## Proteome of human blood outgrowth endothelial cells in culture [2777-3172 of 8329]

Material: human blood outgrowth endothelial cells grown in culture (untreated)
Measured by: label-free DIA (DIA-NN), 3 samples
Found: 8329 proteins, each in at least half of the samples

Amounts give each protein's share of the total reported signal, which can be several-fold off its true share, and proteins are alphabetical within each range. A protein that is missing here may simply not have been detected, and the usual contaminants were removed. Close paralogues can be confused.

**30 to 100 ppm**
gene,accession,protein_name
ABHD16A,O95870,Phosphatidylserine lipase ABHD16A
ACAT2,Q9BWD1,"Acetyl-CoA acetyltransferase, cytosolic"
ACVRL1,P37023,Activin receptor type-1-like
ADAM15,Q13444,Disintegrin and metalloproteinase domain-containing protein 15
AGFG1,P52594,Arf-GAP domain and FG repeat-containing protein 1
AGPAT5,Q9NUQ2,1-acyl-sn-glycerol-3-phosphate acyltransferase epsilon
ALG1,Q9BT22,Chitobiosyldiphosphodolichol beta-mannosyltransferase
ARAP3,Q8WWN8,"Arf-GAP with Rho-GAP domain, ANK repeat and PH domain-containing protein 3"
ARHGEF2,Q92974,Rho guanine nucleotide exchange factor 2
ARL6IP6,Q8N6S5,ADP-ribosylation factor-like protein 6-interacting protein 6
ATAD1,Q8NBU5,Outer mitochondrial transmembrane helix translocase
ATG3,Q9NT62,Ubiquitin-like-conjugating enzyme ATG3
B4GALT7,Q9UBV7,"Beta-1,4-galactosyltransferase 7"
BABAM2,Q9NXR7,BRISC and BRCA1-A complex member 2
BIN1,O00499,Myc box-dependent-interacting protein 1
BIN3,Q9NQY0,Bridging integrator 3
BMS1,Q14692,Ribosome biogenesis protein BMS1 homolog
C4A,P0C0L4,Complement C4-A
CALHM5,Q8N5C1,Calcium homeostasis modulator protein 5
CD46,P15529,Membrane cofactor protein
CDC42EP2,O14613,Cdc42 effector protein 2
CDK11B/CDK11A,P21127,Cyclin-dependent kinase 11B
CDK5,Q00535,Cyclin-dependent kinase 5
CDK9,P50750,Cyclin-dependent kinase 9
CHTOP,Q9Y3Y2,Chromatin target of PRMT1 protein
CIAO1,O76071,Probable cytosolic iron-sulfur protein assembly protein CIAO1
CLIP2,Q9UDT6,CAP-Gly domain-containing linker protein 2
CLPTM1L,Q96KA5,Lipid scramblase CLPTM1L
CNOT3,O75175,CCR4-NOT transcription complex subunit 3
COA4,Q9NYJ1,"Cytochrome c oxidase assembly factor 4 homolog, mitochondrial"
CPNE2,Q96FN4,Copine-2
CPSF3,Q9UKF6,Cleavage and polyadenylation specificity factor subunit 3
CTBP1,Q13363,C-terminal-binding protein 1
DARS2,Q6PI48,"Aspartate--tRNA ligase, mitochondrial"
DBT,P11182,"Lipoamide acyltransferase component of branched-chain alpha-keto acid dehydrogenase complex, mitochondrial"
DCPS,Q96C86,m7GpppX diphosphatase
DDB2,Q92466,DNA damage-binding protein 2
DDRGK1,Q96HY6,DDRGK domain-containing protein 1
DDX54,Q8TDD1,ATP-dependent RNA helicase DDX54
DLG1,Q12959,Disks large homolog 1
DNAJC7,Q99615,DnaJ homolog subfamily C member 7
DOHH,Q9BU89,Deoxyhypusine hydroxylase
DRG2,P55039,Developmentally-regulated GTP-binding protein 2
DUT,P33316,"Deoxyuridine 5'-triphosphate nucleotidohydrolase, mitochondrial"
EBNA1BP2,Q99848,Probable rRNA-processing protein EBP2
ECD,O95905,Protein ecdysoneless homolog
EIF4G3,O43432,Eukaryotic translation initiation factor 4 gamma 3
EML3,Q32P44,Echinoderm microtubule-associated protein-like 3
EPN2,O95208,Epsin-2
ERC1,Q8IUD2,ELKS/Rab6-interacting/CAST family member 1
ERGIC3,Q9Y282,Endoplasmic reticulum-Golgi intermediate compartment protein 3
EXOC1,Q9NV70,Exocyst complex component 1
FAM50A,Q14320,Protein FAM50A
FHIP2A,Q5W0V3,FHF complex subunit HOOK interacting protein 2A
FMNL2,Q96PY5,Formin-like protein 2
FN3KRP,Q9HA64,Ketosamine-3-kinase
FNDC3A,Q9Y2H6,Fibronectin type-III domain-containing protein 3A
FUNDC2,Q9BWH2,FUN14 domain-containing protein 2
FYCO1,Q9BQS8,FYVE and coiled-coil domain-containing protein 1
GGCX,P38435,Vitamin K-dependent gamma-carboxylase
GRAMD1C,Q8IYS0,Protein Aster-C
HARS2,P49590,"Histidine--tRNA ligase, mitochondrial"
HCCS,P53701,Holocytochrome c-type synthase
HDHD5,Q9BXW7,Haloacid dehalogenase-like hydrolase domain-containing 5
HEATR1,Q9H583,HEAT repeat-containing protein 1
HINT2,Q9BX68,Adenosine 5'-monophosphoramidase HINT2
HMGCL,P35914,"Hydroxymethylglutaryl-CoA lyase, mitochondrial"
IK,Q13123,Protein Red
ILKAP,Q9H0C8,Integrin-linked kinase-associated serine/threonine phosphatase 2C
INTS1,Q8N201,Integrator complex subunit 1
IREB2,P48200,Iron-responsive element-binding protein 2
ITM2B,Q9Y287,Integral membrane protein 2B
KGD4,P82909,Alpha-ketoglutarate dehydrogenase component 4
KIF13B,Q9NQT8,Kinesin-like protein KIF13B
L3HYPDH,Q96EM0,Trans-3-hydroxy-L-proline dehydratase
LAMB2,P55268,Laminin subunit beta-2
LIG4,P49917,DNA ligase 4
LIN7C,Q9NUP9,Protein lin-7 homolog C
LIPA,P38571,Lysosomal acid lipase/cholesteryl ester hydrolase
LRCH1,Q9Y2L9,Leucine-rich repeat and calponin homology domain-containing protein 1
M6PR,P20645,Cation-dependent mannose-6-phosphate receptor
MANSC1,Q9H8J5,MANSC domain-containing protein 1
MAP1LC3B2/MAP1LC3B,A6NCE7,Microtubule-associated protein 1 light chain 3 beta 2
MAP2K3,P46734,Dual specificity mitogen-activated protein kinase kinase 3
MARCHF5,Q9NX47,E3 ubiquitin-protein ligase MARCHF5
MCU,Q8NE86,"Calcium uniporter protein, mitochondrial"
METTL26,Q96S19,Methyltransferase-like 26
MOB2,Q70IA6,MOB kinase activator 2
MOV10,Q9HCE1,Helicase MOV-10
MRPL55,Q7Z7F7,Large ribosomal subunit protein mL55
MRPL58,Q14197,Large ribosomal subunit protein mL62
MRPS2,Q9Y399,Small ribosomal subunit protein uS2m
MRPS25,P82663,Small ribosomal subunit protein mS25
MTHFD2,P13995,"Bifunctional methylenetetrahydrofolate dehydrogenase/cyclohydrolase, mitochondrial"
MYO1F/MYO1E,O00160,Unconventional myosin-If
MYO5C,Q9NQX4,Unconventional myosin-Vc
MYO9B,Q13459,Unconventional myosin-IXb
NAA50,Q9GZZ1,N-alpha-acetyltransferase 50
NAPRT,Q6XQN6,Nicotinate phosphoribosyltransferase
NAT14,Q8WUY8,Probable N-acetyltransferase 14
NDUFS6,O75380,"NADH dehydrogenase [ubiquinone] iron-sulfur protein 6, mitochondrial"
NHSL2,Q5HYW2,NHS-like protein 2
NME3,Q13232,Nucleoside diphosphate kinase 3
NOB1,Q9ULX3,RNA-binding protein NOB1
NOL10,Q9BSC4,Nucleolar protein 10
NOL4L,Q96MY1,Nucleolar protein 4-like
NOP10,Q9NPE3,H/ACA ribonucleoprotein complex subunit 3
NRBP1,Q9UHY1,Nuclear receptor-binding protein
NRCAM,Q92823,Neuronal cell adhesion molecule
NSA2,O95478,Ribosome biogenesis protein NSA2 homolog
NTPCR,Q9BSD7,Cancer-related nucleoside-triphosphatase
NUMA1,Q14980,Nuclear mitotic apparatus protein 1
NUP160,Q12769,Nuclear pore complex protein Nup160
NUP188,Q5SRE5,Nucleoporin NUP188
OXA1L,Q15070,Mitochondrial inner membrane protein OXA1L
PDE2A,O00408,"cGMP-dependent 3',5'-cyclic phosphodiesterase"
PDLIM2,Q96JY6,PDZ and LIM domain protein 2
PEAR1,Q5VY43,Platelet endothelial aggregation receptor 1
PGPEP1,Q9NXJ5,Pyroglutamyl-peptidase 1
PHLDB1,Q86UU1,Pleckstrin homology-like domain family B member 1
PKN2,Q16513,Serine/threonine-protein kinase N2
POLDIP3,Q9BY77,Polymerase delta-interacting protein 3
PPFIBP1,Q86W92,Liprin-beta-1
PPID,Q08752,Peptidyl-prolyl cis-trans isomerase D
PPP1R12C,Q9BZL4,Protein phosphatase 1 regulatory subunit 12C
PPP2CA,P67775,Serine/threonine-protein phosphatase 2A catalytic subunit alpha isoform
PPT2,Q9UMR5,Lysosomal thioesterase PPT2
PRKAR2B,P31323,cAMP-dependent protein kinase type II-beta regulatory subunit
PRKCH,P24723,Protein kinase C eta type
PRNP,P04156,Major prion protein
PRPF4,O43172,U4/U6 small nuclear ribonucleoprotein Prp4
PRRC2B,Q5JSZ5,Protein PRRC2B
PRRC2C,Q9Y520,Protein PRRC2C
PTDSS1,P48651,Phosphatidylserine synthase 1
PUM1,Q14671,Pumilio homolog 1
PURB,Q96QR8,Transcriptional regulator protein Pur-beta
PYM1,Q9BRP8,Partner of Y14 and mago
QTRT1,Q9BXR0,Queuine tRNA-ribosyltransferase catalytic subunit 1
RAB8B,Q92930,Ras-related protein Rab-8B
RMDN1,Q96DB5,Regulator of microtubule dynamics protein 1
RNF213,Q63HN8,E3 ubiquitin-protein ligase RNF213
ROCK2,O75116,Rho-associated protein kinase 2
RPA3,P35244,Replication protein A 14 kDa subunit
RPL7L1,Q6DKI1,Ribosomal protein uL30-like
SART1,O43290,U4/U6.U5 tri-snRNP-associated protein 1
SCAF11,Q99590,Protein SCAF11
SCYL1,Q96KG9,N-terminal kinase-like protein
SDF2,Q99470,Stromal cell-derived factor 2
SHROOM4,Q9ULL8,Protein Shroom4
SIPA1,Q96FS4,Signal-induced proliferation-associated protein 1
SLC30A1,Q9Y6M5,Proton-coupled zinc antiporter SLC30A1
SLFN5,Q08AF3,Schlafen family member 5
SNX27,Q96L92,Sorting nexin-27
SPAG9,O60271,C-Jun-amino-terminal kinase-interacting protein 4
STX5,Q13190,Syntaxin-5
SUPT4H1,P63272,Transcription elongation factor SPT4
SYVN1,Q86TM6,E3 ubiquitin-protein ligase synoviolin
TACC1,O75410,Transforming acidic coiled-coil-containing protein 1
TEX264,Q9Y6I9,Testis-expressed protein 264
THEM6,Q8WUY1,Protein THEM6
TIMM44,O43615,Mitochondrial import inner membrane translocase subunit TIM44
TKFC,Q3LXA3,Triokinase/FMN cyclase
TOR1A,O14656,Torsin-1A
TPM2,P07951,Tropomyosin beta chain
TRAPPC5,Q8IUR0,Trafficking protein particle complex subunit 5
TRIP4,Q15650,Activating signal cointegrator 1
TSSC4,Q9Y5U2,U5 small nuclear ribonucleoprotein TSSC4
U2SURP,O15042,U2 snRNP-associated SURP motif-containing protein
UBD,O15205,Ubiquitin D
UBE2G1,P62253,Ubiquitin-conjugating enzyme E2 G1
UCKL1,Q9NWZ5,Uridine-cytidine kinase-like 1
UPF2,Q9HAU5,Regulator of nonsense transcripts 2
USP6NL,Q92738,USP6 N-terminal-like protein
VPS16,Q9H269,Vacuolar protein sorting-associated protein 16 homolog
VPS26C,O14972,Vacuolar protein sorting-associated protein 26C
VPS33A,Q96AX1,Vacuolar protein sorting-associated protein 33A
WASH6P,Q9NQA3,WAS protein family homolog 6
WDFY1,Q8IWB7,WD repeat and FYVE domain-containing protein 1
YLPM1,P49750,YLP motif-containing protein 1
YME1L1,Q96TA2,ATP-dependent zinc metalloprotease YME1L1
ZNF598,Q86UK7,E3 ubiquitin-protein ligase ZNF598

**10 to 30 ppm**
gene,accession,name
ABHD11,Q8NFV4,sn-1-specific diacylglycerol lipase ABHD11
ACACA,Q13085,Acetyl-CoA carboxylase 1
ACOX1,Q15067,Peroxisomal acyl-coenzyme A oxidase 1
ACOX3,O15254,Peroxisomal acyl-coenzyme A oxidase 3
ACSF2,Q96CM8,"Medium-chain acyl-CoA ligase ACSF2, mitochondrial"
ACSL1,P33121,Long-chain-fatty-acid--CoA ligase 1
ADI1,Q9BV57,Acireductone dioxygenase
AHCYL1,O43865,S-adenosylhomocysteine hydrolase-like protein 1
ALDH1A2,O94788,Retinal dehydrogenase 2
APOL1,O14791,Apolipoprotein L1
APOO,Q9BUR5,MICOS complex subunit MIC26
ARFGEF1,Q9Y6D6,Brefeldin A-inhibited guanine nucleotide-exchange protein 1
ARFIP1,P53367,Arfaptin-1
ARGLU1,Q9NWB6,Arginine and glutamate-rich protein 1
ARHGEF10,O15013,Rho guanine nucleotide exchange factor 10
ATXN7L3B,Q96GX2,Ataxin-7-like protein 3B
B4GALT1,P15291,"Beta-1,4-galactosyltransferase 1"
BAG5,Q9UL15,BAG family molecular chaperone regulator 5
BCAS2,O75934,Pre-mRNA-splicing factor SPF27
BCL2L1,Q07817,Bcl-2-like protein 1
BET1,O15155,BET1 homolog
BLOC1S2,Q6QNY1,Biogenesis of lysosome-related organelles complex 1 subunit 2
BNIP1,Q12981,Vesicle transport protein SEC20
BYSL,Q13895,Bystin
CBL,P22681,E3 ubiquitin-protein ligase CBL
CCZ1B/CCZ1,P86790,Vacuolar fusion protein CCZ1 homolog B
CDC73,Q6P1J9,Parafibromin
CELF2,O95319,CUGBP Elav-like family member 2
CHMP6,Q96FZ7,Charged multivesicular body protein 6
CLASP1,Q7Z460,CLIP-associating protein 1
CLPX,O76031,"ATP-dependent clpX-like chaperone, mitochondrial"
CNPY3,Q9BT09,Protein canopy homolog 3
CNTNAP3B/CNTNAP3,Q96NU0,Contactin-associated protein-like 3B
COA6,Q5JTJ3,Cytochrome c oxidase assembly factor 6 homolog
COL5A2,P05997,Collagen alpha-2(V) chain
COMMD5,Q9GZQ3,COMM domain-containing protein 5
COMMD8,Q9NX08,COMM domain-containing protein 8
COPG2,Q9UBF2,Coatomer subunit gamma-2
CPSF2,Q9P2I0,Cleavage and polyadenylation specificity factor subunit 2
CSTF3,Q12996,Cleavage stimulation factor subunit 3
CTTNBP2NL,Q9P2B4,CTTNBP2 N-terminal-like protein
CUL5,Q93034,Cullin-5
CXADR,P78310,Coxsackievirus and adenovirus receptor
DCBLD2,Q96PD2,"Discoidin, CUB and LCCL domain-containing protein 2"
DCTD,P32321,Deoxycytidylate deaminase
DDX3Y,O15523,ATP-dependent RNA helicase DDX3Y
DENND10,Q8TCE6,DENN domain-containing protein 10
DERPC,P0CG12,Decreased expression in renal and prostate cancer protein
DESI1,Q6ICB0,Desumoylating isopeptidase 1
DGKA,P23743,Diacylglycerol kinase alpha
DIP2A,Q14689,Disco-interacting protein 2 homolog A
DIS3,Q9Y2L1,Exosome complex exonuclease RRP44
DNAJC11,Q9NVH1,DnaJ homolog subfamily C member 11
DNASE1L1,P49184,Deoxyribonuclease-1-like 1
DPM3,Q9P2X0,Dolichol-phosphate mannosyltransferase subunit 3
DTD1,Q8TEA8,D-aminoacyl-tRNA deacylase 1
ELOVL1,Q9BW60,Very long chain fatty acid elongase 1
EMC10,Q5UCC4,ER membrane protein complex subunit 10
EMC2,Q15006,ER membrane protein complex subunit 2
EML4,Q9HC35,Echinoderm microtubule-associated protein-like 4
ENDOG,Q14249,"Endonuclease G, mitochondrial"
EPB41L1,Q9H4G0,Band 4.1-like protein 1
ERLEC1,Q96DZ1,Endoplasmic reticulum lectin 1
EXOC6,Q8TAG9,Exocyst complex component 6
EXOSC3,Q9NQT5,Exosome complex component RRP40
FAM43A,Q8N2R8,Protein FAM43A
FAP,Q12884,Prolyl endopeptidase FAP
FERMT3,Q86UX7,Fermitin family homolog 3
FKBP1B,P68106,Peptidyl-prolyl cis-trans isomerase FKBP1B
FKBP7,Q9Y680,Peptidyl-prolyl cis-trans isomerase FKBP7
FXR2,P51116,RNA-binding protein FXR2
GET1,O00258,Guided entry of tail-anchored proteins factor 1
GHITM,Q9H3K2,Growth hormone-inducible transmembrane protein
GNB4,Q9HAV0,Guanine nucleotide-binding protein subunit beta-4
GNPDA2,Q8TDQ7,Glucosamine-6-phosphate deaminase 2
GOPC,Q9HD26,Golgi-associated PDZ and coiled-coil motif-containing protein
GRSF1,Q12849,G-rich sequence factor 1
GSTM2,P28161,Glutathione S-transferase Mu 2
GSTT2/GSTT2B,P0CG29,Glutathione S-transferase theta-2
HACL1,Q9UJ83,2-hydroxyacyl-CoA lyase 1
HDHD2,Q9H0R4,Haloacid dehalogenase-like hydrolase domain-containing protein 2
HNRNPLL,Q8WVV9,Heterogeneous nuclear ribonucleoprotein L-like
IDI1,Q13907,Isopentenyl-diphosphate Delta-isomerase 1
IRF3,Q14653,Interferon regulatory factor 3
ITGA11,Q9UKX5,Integrin alpha-11
ITPRID2,P28290,Protein ITPRID2
IWS1,Q96ST2,Protein IWS1 homolog
JAGN1,Q8N5M9,Protein jagunal homolog 1
JCAD,Q9P266,Junctional cadherin 5-associated protein
KCTD5,Q9NXV2,BTB/POZ domain-containing protein KCTD5
KDR,P35968,Vascular endothelial growth factor receptor 2
KIF1C,O43896,Kinesin-like protein KIF1C
KIFBP,Q96EK5,KIF-binding protein
KRT19,P08727,"Keratin, type I cytoskeletal 19"
LAMC2,Q13753,Laminin subunit gamma-2
LANCL2,Q9NS86,LanC-like protein 2
LRCH3,Q96II8,DISP complex protein LRCH3
LYN,P07948,Tyrosine-protein kinase Lyn
MAPRE3,Q9UPY8,Microtubule-associated protein RP/EB family member 3
MMGT1,Q8N4V1,ER membrane protein complex subunit 5
MPI,P34949,Mannose-6-phosphate isomerase
MPP1,Q00013,55 kDa erythrocyte membrane protein
MRPL14,Q6P1L8,Large ribosomal subunit protein uL14m
MRPL27,Q9P0M9,Large ribosomal subunit protein bL27m
MRPL40,Q9NQ50,Large ribosomal subunit protein mL40
MRPL54,Q6P161,Large ribosomal subunit protein mL54
MRPL9,Q9BYD2,Large ribosomal subunit protein bL9m
MRPS10,P82664,Small ribosomal subunit protein uS10m
MRPS22,P82650,Small ribosomal subunit protein mS22
MRPS7,Q9Y2R9,Small ribosomal subunit protein uS7m
MSRB3,Q8IXL7,Methionine-R-sulfoxide reductase B3
MTMR2,Q13614,"Phosphatidylinositol-3,5-bisphosphate 3-phosphatase MTMR2"
MTREX,P42285,Exosome RNA helicase MTR4
MYCBP2,O75592,E3 ubiquitin-protein ligase MYCBP2
MYD88,Q99836,Myeloid differentiation primary response protein MyD88
NDUFS4,O43181,"NADH dehydrogenase [ubiquinone] iron-sulfur protein 4, mitochondrial"
NEDD4L,Q96PU5,E3 ubiquitin-protein ligase NEDD4-like
NEK7,Q8TDX7,Serine/threonine-protein kinase Nek7
NENF,Q9UMX5,Neudesin
NF2,P35240,Merlin
NFKB2,Q00653,Nuclear factor NF-kappa-B p100 subunit
NOL7,Q9UMY1,U3 small nucleolar RNA-associated protein NOL7
NOL9,Q5SY16,Polynucleotide 5'-hydroxyl-kinase NOL9
NOSIP,Q9Y314,Nitric oxide synthase-interacting protein
NUDT4B/NUDT11/NUDT4,A0A024RBG1,Diphosphoinositol polyphosphate phosphohydrolase NUDT4B
NUFIP2,Q7Z417,FMR1-interacting protein NUFIP2
NUP153,P49790,Nuclear pore complex protein Nup153
NUP58,Q9BVL2,Nucleoporin p58/p45
NVL,O15381,Nuclear valosin-containing protein-like
OPA3,Q9H6K4,Optic atrophy 3 protein
OPTN,Q96CV9,Optineurin
OS9,Q13438,Protein OS-9
PCCB,P05166,"Propionyl-CoA carboxylase beta chain, mitochondrial"
PCID2,Q5JVF3,PCI domain-containing protein 2
PCYT2,Q99447,Ethanolamine-phosphate cytidylyltransferase
PIP4K2C,Q8TBX8,Phosphatidylinositol 5-phosphate 4-kinase type-2 gamma
PIP4P1,Q86T03,"Type 1 phosphatidylinositol 4,5-bisphosphate 4-phosphatase"
PITHD1,Q9GZP4,PITH domain-containing protein 1
POGLUT2,Q6UW63,Protein O-glucosyltransferase 2
POLDIP2,Q9Y2S7,Polymerase delta-interacting protein 2
POLR2C,P19387,DNA-directed RNA polymerase II subunit RPB3
POLR2I,P36954,DNA-directed RNA polymerase II subunit RPB9
POP1,Q99575,Ribonucleases P/MRP protein subunit POP1
PPM1A,P35813,Protein phosphatase 1A
PRKRA,O75569,Interferon-inducible double-stranded RNA-dependent protein kinase activator A
PTPRE,P23469,Receptor-type tyrosine-protein phosphatase epsilon
PTPRM,P28827,Receptor-type tyrosine-protein phosphatase mu
RABAC1,Q9UI14,Prenylated Rab acceptor protein 1
RABL3,Q5HYI8,Rab-like protein 3
RAVER1,Q8IY67,Ribonucleoprotein PTB-binding 1
RBM22,Q9NW64,Pre-mRNA-splicing factor RBM22
RFT1,Q96AA3,Man(5)GlcNAc(2)-PP-dolichol translocation protein RFT1
RIGI,O95786,Antiviral innate immune response receptor RIG-I
RNF126,Q9BV68,E3 ubiquitin-protein ligase RNF126
RNF168,Q8IYW5,E3 ubiquitin-protein ligase RNF168
RNF31,Q96EP0,E3 ubiquitin-protein ligase RNF31
ROBO4,Q8WZ75,Roundabout homolog 4
ROMO1,P60602,Reactive oxygen species modulator 1
RRM2B,Q7LG56,Ribonucleoside-diphosphate reductase subunit M2 B
RRP1,P56182,Ribosomal RNA processing protein 1 homolog A
S1PR1,P21453,Sphingosine 1-phosphate receptor 1
SAMHD1,Q9Y3Z3,Deoxynucleoside triphosphate triphosphohydrolase SAMHD1
SELENOH,Q8IZQ5,Selenoprotein H
SERF2,P84101,Small EDRK-rich factor 2
SETD3,Q86TU7,Actin-histidine N-methyltransferase
SH3D19,Q5HYK7,SH3 domain-containing protein 19
SHFL,Q9NUL5,Shiftless antiviral inhibitor of ribosomal frameshifting protein
SIGMAR1,Q99720,Sigma non-opioid intracellular receptor 1
SLAIN2,Q9P270,SLAIN motif-containing protein 2
SLC12A4,Q9UP95,Solute carrier family 12 member 4
SLC25A10,Q9UBX3,Mitochondrial dicarboxylate carrier
SLC9A1,P19634,Sodium/hydrogen exchanger 1
SMARCA5,O60264,SWI/SNF-related matrix-associated actin-dependent regulator of chromatin subfamily A member 5
SMIM20,Q8N5G0,Small integral membrane protein 20
SMTN,P53814,Smoothelin
STRN4,Q9NRL3,Striatin-4
SYAP1,Q96A49,Synapse-associated protein 1
TAOK3,Q9H2K8,Serine/threonine-protein kinase TAO3
TBC1D4,O60343,TBC1 domain family member 4
TCEA1,P23193,Transcription elongation factor A protein 1
TEK,Q02763,Angiopoietin-1 receptor
TEX10,Q9NXF1,Testis-expressed protein 10
TIMM22,Q9Y584,Mitochondrial import inner membrane translocase subunit Tim22
TIMM9,Q9Y5J7,Mitochondrial import inner membrane translocase subunit Tim9
TMX2,Q9Y320,Thioredoxin-related transmembrane protein 2
TOP2B,Q02880,DNA topoisomerase 2-beta
TOR1AIP2,Q8NFQ8,Torsin-1A-interacting protein 2
TOR1B,O14657,Torsin-1B
TPMT,P51580,Thiopurine S-methyltransferase
TPRKB,Q9Y3C4,EKC/KEOPS complex subunit TPRKB
TRA2A,Q13595,Transformer-2 protein homolog alpha
TRADD,Q15628,Tumor necrosis factor receptor type 1-associated DEATH domain protein
TRAK1,Q9UPV9,Trafficking kinesin-binding protein 1
TRAPPC2L,Q9UL33,Trafficking protein particle complex subunit 2-like protein
TRIM16,O95361,Tripartite motif-containing protein 16
TRIM47,Q96LD4,E3 ubiquitin-protein ligase TRIM47
TRIP12,Q14669,E3 ubiquitin-protein ligase TRIP12
TSPAN14,Q8NG11,Tetraspanin-14
TTYH3,Q9C0H2,Protein tweety homolog 3
TXN2,Q99757,"Thioredoxin, mitochondrial"
UBAP2,Q5T6F2,Ubiquitin-associated protein 2
UBE2A,P49459,Ubiquitin-conjugating enzyme E2 A
UBE2D2,P62837,Ubiquitin-conjugating enzyme E2 D2
UBE4A,Q14139,Ubiquitin conjugation factor E4 A
USP8,P40818,Ubiquitin carboxyl-terminal hydrolase 8
VPS26B,Q4G0F5,Vacuolar protein sorting-associated protein 26B
VPS28,Q9UK41,Vacuolar protein sorting-associated protein 28 homolog
WASHC4,Q2M389,WASH complex subunit 4
WASHC5,Q12768,WASH complex subunit 5
WDR44,Q5JSH3,WD repeat-containing protein 44
XRCC1,P18887,DNA repair protein XRCC1
YIPF3,Q9GZM5,Protein YIPF3
YTHDF3,Q7Z739,YTH domain-containing family protein 3
ZFYVE1,Q9HBF4,Zinc finger FYVE domain-containing protein 1
ZNF185,O15231,Zinc finger protein 185